**FMN2 Formin-2, Homo sapiens**

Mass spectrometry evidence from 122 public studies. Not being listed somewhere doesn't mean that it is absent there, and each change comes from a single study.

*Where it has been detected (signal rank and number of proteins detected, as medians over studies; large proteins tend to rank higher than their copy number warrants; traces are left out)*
- motor cortex  rank 640 of 3000 (1 study)
- RPMI 8226 cells  rank 610 of 1600 (1 study)
- prefrontal cortex  rank 1400 of 8500 (1 study)
- white matter  rank 1500 of 6900 (1 study)
- CA1 region of hippocampus  rank 1300 of 5300 (1 study)
- iPSC-derived neural cells  rank 1700 of 8300 (1 study)
- perirhinal cortex  rank 1400 of 4900 (1 study)
- premotor cortex  rank 1300 of 3700 (1 study)
- entorhinal cortex  rank 1500 of 4800 (1 study)
- iPSC-derived neuronal cells  rank 1900 of 7600 (1 study)
- fibroblasts (Homo sapiens with Murine respirovirus)  rank 1900 of 7300 (1 study)
- hippocampus  rank 1400 of 4200 (3 studies, 1300 to 2600)
- cerebral cortex  rank 1900 of 5500 (4 studies, 1500 to 2400)
- skin fibroblasts  rank 1800 of 4400 (5 studies, 980 to 3100)
- testis  rank 1200 of 2000 (1 study)
- temporal lobe  rank 1700 of 3800 (1 study)
- MRC-5 cells  rank 2200 of 5900 (1 study)
- MRC-5 cells (Homo sapiens with Simian adenovirus Y25 with Severe acute respiratory syndrome coronavirus 2)  rank 2200 of 5900 (1 study)
- SK-N-SH cells  rank 1800 of 3300 (1 study)
- glioblastoma tumor  rank 1700 of 3100 (1 study)
- 1BR3-hTERT cells  rank 2600 of 7400 (1 study)
- TIG-3 cells  rank 2600 of 6700 (1 study)
- hippocampal graft (Homo sapiens with Mus musculus)  rank 2900 of 7600 (1 study)
- mesangial cells  rank 2800 of 6800 (1 study)
- brain  rank 2400 of 5100 (3 studies, 2300 to 4100)
- induced neurons  rank 2800 of 6700 (4 studies, 2200 to 4600)
- SK-N-SH cells (Homo sapiens with West Nile virus)  rank 1900 of 3200 (1 study)
- Tig120 fibroblasts  rank 2000 of 3500 (1 study)
- SK-N-SH cells (Homo sapiens with Japanese encephalitis virus)  rank 2000 of 3200 (1 study)
- occipital cortex  rank 2200 of 3800 (1 study)
- cerebral organoids  rank 2600 of 5300 (2 studies, 200 to 5100)
- frontal cortex  rank 2200 of 3700 (3 studies, 1400 to 2600)
- iPSC-derived cortical neurons  rank 2500 of 4600 (1 study)
- temporal cortex  rank 2600 of 4800 (2 studies, 2400 to 2800)
- dental pulp stem cells  rank 2500 of 4400 (1 study)
- fibroblasts  rank 2900 of 6000 (4 studies, 2000 to 4200)
- foreskin fibroblasts  rank 3600 of 9000 (1 study)
- HFFF-TERT fibroblasts (Homo sapiens with Vaccinia virus)  rank 3300 of 6900 (2 studies, 2500 to 4000)
- HFF-1 cells  rank 3300 of 7200 (2 studies, 2900 to 3800)
- meibomian gland carcinoma cells  rank 2400 of 3800 (1 study)
- cerebellum  rank 2300 of 3300 (1 study)
- NB1 cells  rank 3600 of 8300 (2 studies, 1800 to 5400)
- iPSC-derived neurons  rank 3600 of 8100 (3 studies, 2900 to 4900)
- parietal cortex  rank 2500 of 3700 (1 study)
- HFFF-TERT fibroblasts (Homo sapiens with human cytomegalovirus)  rank 3200 of 5800 (1 study)
- dermal fibroblasts  rank 3300 of 5900 (5 studies, 1800 to 4000)
- cortical organoids  rank 3200 of 5400 (2 studies, 2200 to 4200)
- hTERT RPE-1 cells  rank 3900 of 7800 (2 studies, 2500 to 5300)
- AC16 cells (Homo sapiens with Severe acute respiratory syndrome coronavirus 2)  rank 3000 of 4400 (1 study)
- BJ-5ta cells  rank 3700 of 6400 (1 study)
- HMC3 cells  rank 4300 of 8100 (2 studies, 3900 to 4600)
- differentiated neural progenitor cells  rank 3700 of 5900 (1 study)
- iPSC-derived astrocytes  rank 3800 of 6100 (2 studies, 3600 to 4000)
- 1321N1 cells  rank 5100 of 11000 (1 study)
- medulloblastoma  rank 4600 of 8200 (1 study)
- Merkel cell carcinoma xenograft tumor (Homo sapiens with Mus musculus)  rank 5300 of 11000 (1 study)
- medulloblastoma tumor  rank 4700 of 8300 (1 study)
- HFFF2 cells  rank 4400 of 6700 (1 study)
- SH-SY5Y cells  rank 5000 of 8600 (4 studies, 4000 to 6100)
- midbrain organoids  rank 4300 of 6300 (1 study)
- SK-MEL-28 cells  rank 5700 of 11000 (1 study)
- Flp-In T-REx 293 cells  rank 5100 of 8300 (1 study)
- ARPE-19 cells  rank 5200 of 8300 (1 study)
- HEK293 cells  rank 6000 of 9800 (2 studies, 5600 to 6400)
- TT cells  rank 5600 of 8100 (1 study)
- T-REx-293 cells  rank 6100 of 8900 (1 study)
- embryoid bodies  rank 6100 of 9000 (1 study)
- IMR-90 cells  rank 6200 of 8800 (1 study)

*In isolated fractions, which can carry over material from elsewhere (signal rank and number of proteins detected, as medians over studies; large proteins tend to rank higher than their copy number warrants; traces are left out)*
- hippocampus, lysis buffer extract  rank 1100 of 4300 (1 study)
- fibroblasts, organelles  rank 1700 of 6700 (1 study)
- fibroblasts, organelles (Homo sapiens with Murine respirovirus)  rank 1700 of 6700 (1 study)

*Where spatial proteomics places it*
- plasma membrane  HEK293 cells

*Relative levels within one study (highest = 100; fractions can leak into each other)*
- pleura cancer cell lines 100, endometrium cancer cell lines 14
- foreskin fibroblasts 100, embryoid bodies 31, embryonic stem cells 25
- foreskin fibroblasts 100, embryoid bodies 29, embryonic stem cells 25
- PH5CM-LTb1 cells 100, PH5CH-LTm cells 87, PH5CH cells 58, HLE cells 35, down to SNU-387 cells 1

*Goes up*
- human A1847 ovarian cancer cells | dBET6-resistant vs parental | 2.5× (n=4)
- 10-week cortical organoids differentiated from human induced pluripotent stem cells vs human induced pluripotent stem cells (UCLiOO017-A-1 line) | cortical organoids (IDMA medium) vs undifferentiated iPSCs | quantified only in IDMA organoid (n=3)
- human neural stem cells differentiated in culture for 14 days vs human neural stem cells in culture | 14 days of differentiation (PBS) vs undifferentiated | 3.6× (n=3)
- patient-derived GNS166 glioma stem cells cultured as adherent neural stem cell cultures | 5 µM FRB44 vs untreated | 1.7× (n=4)
- patient-derived GNS166 glioma stem cells cultured as adherent neural stem cell cultures | 5 µM FRB56 vs untreated | 1.6× (n=4)
- mitochondria isolated from human HEK293 cells | GTPBP8 knockout vs wild type | 1.9× (n=3)
- human HEK293T cells | chronic heat stress 39 °C for 4 days vs 37 °C, wild type | 2.1× (n=3)
- human HEK293T cells | chronic heat stress 39 °C for 4 days vs 37 °C, Hsp90α knockout | 2.1× (n=3)
- human HEK293T cells | chronic heat stress 39 °C for 1 day vs 37 °C, Hsp90β knockout | 1.6× (n=3)
- human HEK293T cells | chronic heat stress 39 °C for 4 days vs 37 °C, Hsp90β knockout | 2× (n=3)
- human hiPSC-derived Ngn2-induced neurons vs human hiPSCs | Ngn2-induced neurons (18 days) vs hiPSCs | 31× (n=2)
- H9 human embryonic stem cells differentiating into induced neurons by NGN2 induction | day 1 vs day 0 of neuronal differentiation | 3.3× (n=2)
- H9 human embryonic stem cells differentiating into induced neurons by NGN2 induction | day 2 vs day 0 of neuronal differentiation | 12× (n=2)
- H9 human embryonic stem cells differentiating into induced neurons by NGN2 induction | day 4 vs day 0 of neuronal differentiation | 23× (n=2)
- H9 human embryonic stem cells differentiating into induced neurons by NGN2 induction | day 6 vs day 0 of neuronal differentiation | 32× (n=2); this study has 3 more such comparisons
- human iPSC-derived NGN2-induced glial-free excitatory neurons (igNeurons) differentiated from iPSCs | 9 days of differentiation vs undifferentiated iPSCs | quantified only in Day 9 (n=3)
- human iPSC-derived NGN2-induced glial-free excitatory neurons (igNeurons) differentiated from iPSCs | day 40 neurons vs undifferentiated iPSCs | quantified only in Day 40 (n=3)
- human iPSC-derived cells carrying doxycycline-inducible NGN2, cultured feeder-free | day 7 of neuronal induction vs undifferentiated iPSCs | quantified only in Day 7 neurons (n=3)
- human iPSC-derived cells carrying doxycycline-inducible NGN2, cultured feeder-free | day 14 of neuronal induction vs undifferentiated iPSCs | quantified only in Day 14 neurons (n=3)
- human KOLF2.1J iPSCs differentiated into neurons in culture | day 7 of neuronal differentiation vs undifferentiated iPSCs | 4.8× (n=5)
- human KOLF2.1J iPSCs differentiated into neurons in culture | day 10 of neuronal differentiation vs undifferentiated iPSCs | 5.5× (n=5)
- human KOLF2.1J iPSCs differentiated into neurons in culture | day 14 of neuronal differentiation vs undifferentiated iPSCs | 5.3× (n=5)
- human KOLF2.1J iPSCs differentiated into neurons in culture | day 21 of neuronal differentiation vs undifferentiated iPSCs | 5.3× (n=5)
- human KOLF2.1J iPSCs differentiated into neurons in culture | day 28 of neuronal differentiation vs undifferentiated iPSCs | 5× (n=5)
- human NGN3-inducible iPSC-derived neurons (NGN3m line) differentiated in culture | day 5 vs day 0 of doxycycline-induced NGN3 differentiation | quantified only in Day 5 (n=3)
- human NGN3-inducible iPSC-derived neurons (NGN3m line) differentiated in culture | day 5 vs day 3 of doxycycline-induced NGN3 differentiation | 3.7× (n=3)
- human Ff-I01 iPSCs differentiated into hepatocyte-like cells in 2D culture | day 4 of differentiation vs day 0 iPSCs | 4.9× (n=2)
- human Ff-I01 iPSCs differentiated into hepatocyte-like cells in 2D culture | day 7 of differentiation vs day 0 iPSCs | 7.2× (n=3)
- human Ff-I01 iPSCs differentiated into hepatocyte-like cells in 2D culture | day 9 of differentiation vs day 0 iPSCs | 8.6× (n=3)
- human Ff-I01 iPSCs differentiated into hepatocyte-like cells in 2D culture | day 11 of differentiation vs day 0 iPSCs | 3.5× (n=3)
- human NB1 neuroblastoma cells | ALKAL2 with lorlatinib vs ALKAL2 alone, 24 h | 1.5× (n=2)
- human ReNcell neural stem cells differentiated into neurons | day 3 vs day 0 of neuronal induction, 2D culture | 4.6× (n=2)
- human ReNcell neural stem cells differentiated into neurons | day 8 vs day 0 of neuronal induction, 2D culture | 6.7× (n=2)
- human ReNcell neural stem cells differentiated into neurons | day 18 vs day 0 of neuronal induction, 2D culture | 6.5× (n=2)
- human ReNcell neural stem cells differentiated into neurons | day 3 vs day 0 of neuronal induction, 3D culture | 2.3× (n=2); this study has 2 more such comparisons
- human SH-SY5Y neuroblastoma cells | differentiated vs undifferentiated, wild type | quantified only in Diff WT (n=3)
- formalin-fixed paraffin-embedded testis biopsies from men with azoospermia | Sertoli cell only syndrome vs obstructive azoospermia with normal spermatogenesis | 1.5× (n=9)
- human WI-38 fibroblast cells | aging vs control | 4.9×

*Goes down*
- human HEK293 Flp-In T-REx cells with tetracycline-induced KRAS-APEX2 fusion | KRAS G13D vs wild-type KRAS expression | 1.8× (n=3)
- human HEK293 cells | COX6B1 knockout vs wild type | quantified only in Wild type (n=3)
- human HEK293 cells | ATP5F1B knockout vs wild type | 1.6× (n=3)
- human HEK293T cells | MG132 vs DMSO in cysteine-free medium | 2.4× (n=4)
- human HEK293T cells | MLN4924 vs DMSO in cysteine-free medium | 1.6× (n=4)
- human HFF-1 foreskin fibroblasts | HCMV infection (48 h) vs mock, in wild-type cells | 2.7× (n=4)
- human HFF-1 foreskin fibroblasts | HCMV infection (72 h) vs mock, in wild-type cells | 2.5× (n=4)
- human HFF-1 foreskin fibroblasts | HCMV infection (48 h) vs mock, in ZAP knockout cells | 1.9× (n=4)
- human HFF-1 foreskin fibroblasts | HCMV infection (72 h) vs mock, in ZAP knockout cells | 2.1× (n=4)
- human induced pluripotent stem cells 201B7 vs human dermal fibroblasts HDF1388 in culture | iPSC 201B7 vs parental dermal fibroblasts | quantified only in Fibroblasts (n=3)
- small extracellular vesicles from the supernatant of human iPSC-derived astrocytes | TNFα and IL-1β stimulation (14 days) vs unstimulated | 4.7× (n=5)
- human JMSU1 bladder cancer cells | erdafitinib-resistant vs parental | 1.8× (n=3)
- human NCI-H1944 lung adenocarcinoma cells | IFN-γ (48 h) vs no IFN-γ, both with negative control siRNA | 1.8× (n=3)

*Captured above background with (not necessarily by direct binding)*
- streptavidin pull-downs of miniTurbo proximity labelling in human Flp-In T-REx 293 cells | LYN-miniTurbo pull-down vs GFP-miniTurbo, both DMSO | 13× (n=3)
- streptavidin pull-downs of biotinylated proteins from human Flp-In T-REx 293 cells expressing TurboID fusions | TurboID-TMEM192 vs cytosolic TurboID-NES, both after starvation and replenishment | 6.1× (n=3)
- streptavidin pull-downs of biotinylated proteins from human MRC-5/hTERT lung fibroblasts expressing TurboID fusions | TYK2-TurboID vs TurboID-GFP-NES, both with IFN-α2 for 20 min | 9.3× (n=3)
- streptavidin pull-downs of biotinylated proteins from human MRC-5/hTERT lung fibroblasts expressing TurboID fusions | TYK2-TurboID vs TurboID-GFP-NES, both with IFN-α2 for 120 min | quantified only in TYK2 120 min (n=3)
- streptavidin pull-downs of biotinylated proteins from human RPE1 cells stably expressing mCherry-p62 | miniTurbo-mCherry-p62 proximity labelling vs mCherry-p62 without miniTurbo | 2.2× (n=4)

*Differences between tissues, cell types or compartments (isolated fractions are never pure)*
- Homo sapiens | foreskin fibroblasts vs H9 embryonic stem cells | 3.9× higher (n=3)
- Homo sapiens | foreskin fibroblasts vs HS980 embryonic stem cells | 3.9× higher (n=3)
- Homo sapiens | HLE cells vs PH5CH hepatocytes | 1.7× lower (n=3)
- Homo sapiens iPSC-derived cortical neurons | neurites vs somata, wild-type ZNF804A | 2.9× higher (n=5)

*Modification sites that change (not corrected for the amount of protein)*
- S110 and/or S113 phosphorylation (Q9NZ56): human U251 glioblastoma cells | 10 µM ALGERNON (72 h) vs untreated | 2.1× lower (n=4)
- S295 phosphorylation (Q9NZ56): human 59M ovarian cancer cells | CT45 siRNA vs control siRNA, carboplatin | quantified only in siCT45 carboplatin (n=4)
- S295 phosphorylation (Q9NZ56): human retinal pigment epithelial cells | okadaic acid vs untreated | 2.1× lower (n=3)
- S295 phosphorylation (Q9NZ56): human RPE1 epithelial cells | DYRK1B-SFB overexpression (doxycycline, 36 h) vs DYRK1B control line | 2.6× higher (n=2)
- S295 phosphorylation (Q9NZ56): human pluripotent stem cells differentiating into cerebral organoids | 4 days vs 0 min of differentiation | 2.6× higher (n=4)
- S295 phosphorylation (Q9NZ56): human pluripotent stem cells differentiating into cerebral organoids | 8 days vs 0 min of differentiation | 5.7× higher (n=4)
- S295 phosphorylation (Q9NZ56): human U251 glioblastoma cells | 10 µM ALGERNON (72 h) vs untreated | 1.6× lower (n=4)
- S317 phosphorylation (Q9NZ56): human RPE-1 retinal pigment epithelial cells | DYRK1A(WT)-SFB overexpression vs parental | 1.6× lower (n=4)
- S317 phosphorylation (Q9NZ56): human RPE-1 retinal pigment epithelial cells | kinase-dead DYRK1A(K188R)-SFB vs wild-type DYRK1A-SFB overexpression | 2× higher (n=4)
- S396 phosphorylation (Q9NZ56): human U251 glioblastoma cells | 10 µM ALGERNON (72 h) vs untreated | 2× lower (n=4)
- S396 and/or S400 phosphorylation (Q9NZ56): human 59M ovarian cancer cells | CT45 siRNA vs control siRNA, untreated | 1.8× higher (n=4)
- S428 and/or S440 phosphorylation (Q9NZ56): human foreskin fibroblast HFF-1 cells | monkeypox virus infection (24 h) vs mock | 2× lower (n=5)
- S436 phosphorylation (Q9NZ56): human foreskin fibroblast HFF-1 cells | monkeypox virus infection (24 h) vs mock | 4× lower (n=5)
- S482 phosphorylation (Q9NZ56): human cardiac myocytes (HCM) in culture | 10% serum (10 min) vs untreated | 1.8× lower (n=4)
- S482 phosphorylation (Q9NZ56): human retinal pigment epithelial cells | okadaic acid vs untreated | 1.6× lower (n=3)
- S482 phosphorylation (Q9NZ56): human RPE-1 retinal pigment epithelial cells | DYRK1A(WT)-SFB overexpression vs parental | 1.5× higher (n=4)
- S482 phosphorylation (Q9NZ56): human RPE-1 retinal pigment epithelial cells | kinase-dead DYRK1A(K188R)-SFB vs wild-type DYRK1A-SFB overexpression | 1.5× lower (n=4)
- S482 phosphorylation (Q9NZ56): differentiated human SGBS adipocytes at day 12 | 2 µM rosiglitazone vs solvent control | 7.1× lower (n=4)
- S482 phosphorylation (Q9NZ56): differentiated human SGBS adipocytes at day 12 vs human SGBS preadipocytes | differentiated adipocytes (solvent) vs preadipocytes | 3.1× higher (n=4)
- S499 phosphorylation (Q9NZ56): human cardiac myocytes (HCM) in culture | 10% serum (10 min) vs untreated | 3.9× lower (n=4)
- S499 phosphorylation (Q9NZ56): human RPE-1 retinal pigment epithelial cells | DYRK1A(WT)-SFB overexpression vs parental | 1.6× higher (n=4)
- S499 phosphorylation (Q9NZ56): human RPE-1 retinal pigment epithelial cells | kinase-dead DYRK1A(K188R)-SFB vs wild-type DYRK1A-SFB overexpression | 1.6× lower (n=4)
- S499 phosphorylation (Q9NZ56): human pluripotent stem cells differentiating into cerebral organoids | 4 days vs 0 min of differentiation | 2.7× higher (n=4)
- S499 phosphorylation (Q9NZ56): human pluripotent stem cells differentiating into cerebral organoids | 8 days vs 0 min of differentiation | 6.8× higher (n=4)
- T345 phosphorylation (Q9NZ56): human RPE1 epithelial cells | DYRK1B-SFB overexpression (doxycycline, 36 h) vs DYRK1B control line | 1.3× lower (n=2)
- T345 phosphorylation (Q9NZ56): human U251 glioblastoma cells | 10 µM ALGERNON (72 h) vs untreated | 1.7× lower (n=4)